TIM22 – Mitochondrial import inner membrane translocase subunit TIM22, Saccharomyces cerevisiae

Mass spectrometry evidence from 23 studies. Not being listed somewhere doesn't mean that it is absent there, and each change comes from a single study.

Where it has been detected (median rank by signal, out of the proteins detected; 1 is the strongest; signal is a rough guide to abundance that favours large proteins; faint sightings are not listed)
cultured cells	no. 2300 of 3900 (16 studies, middle half 1800 to 2500)

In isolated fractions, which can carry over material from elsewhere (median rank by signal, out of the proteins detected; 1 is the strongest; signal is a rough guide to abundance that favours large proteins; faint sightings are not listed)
cultured cells, mitochondria	no. 520 of 2800 (3 studies, 460 to 740)

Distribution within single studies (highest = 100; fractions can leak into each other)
fractions of cultured cells: 3,000 g pellet 100, 1,000 g pellet 68, 6,000 g pellet 12

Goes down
42 °C for 30 min vs 25 °C, Hsf1-depleted Msn2/4-deleted cells [Saccharomyces cerevisiae anchor-away strain cells]: 2× (n=3)
8 mM DTT (2 h) vs untreated [whole-cell homogenate of Saccharomyces cerevisiae (strain SSY122) cells grown in SCD medium]: quantified only in untreated (n=3)

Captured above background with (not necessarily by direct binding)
Mic60-PA pull-down vs untagged wild-type control [Protein A affinity purifications from Saccharomyces cerevisiae mitochondria]: quantified only in Mic60-PA (n=4)
Psd1-His vs untagged wild type [Psd1-His containing complexes from mitochondria of Saccharomyces cerevisiae]: 5.4× (n=4)
intermembrane space APEX vs no APEX, wild type [streptavidin pull-downs of biotinylated proteins from isolated mitochondria of Saccharomyces cerevisiae]: quantified only in WT IMS-APEX (n=4)